## Tgoln2 – Trans-golgi network protein 2 in Rattus norvegicus

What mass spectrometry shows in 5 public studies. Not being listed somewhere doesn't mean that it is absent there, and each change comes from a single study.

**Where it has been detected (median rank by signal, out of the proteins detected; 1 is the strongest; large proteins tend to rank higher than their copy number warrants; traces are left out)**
R28 cells	rank 750 of 4200 (1 study)
INS-1E cells	rank 4300 of 10000 (1 study)
cardiomyocytes	rank 2800 of 4000 (1 study)

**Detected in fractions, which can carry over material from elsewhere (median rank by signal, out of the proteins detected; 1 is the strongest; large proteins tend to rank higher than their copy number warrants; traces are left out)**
L6 myoblasts, membranes	rank 1600 of 6200 (1 study)
INS-1E cells, membranes	rank 2200 of 9300 (1 study)

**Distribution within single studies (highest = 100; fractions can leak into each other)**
fractions of INS-1E cells: membranes 100, whole 36, nucleus 16, cytoplasm 10

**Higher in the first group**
colonic epithelial cells isolated from male Wistar Munich rats | bile acid diet (1% w/w, 10 days) vs control diet | 1.4x (n=5)

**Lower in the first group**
membrane-enriched fraction of rat L6 myoblast cell line differentiated into myotubes | 7-day myotubes vs undifferentiated myoblasts | 1.5x (n=3)

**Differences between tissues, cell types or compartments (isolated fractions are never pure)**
Rattus norvegicus INS-1E cells | cytoplasm vs total lysate | 4.3x lower (n=3)
Rattus norvegicus INS-1E cells | membrane fraction vs total lysate | 2.3x higher (n=3)
Rattus norvegicus INS-1E cells | nucleus vs total lysate | 2.2x lower (n=3)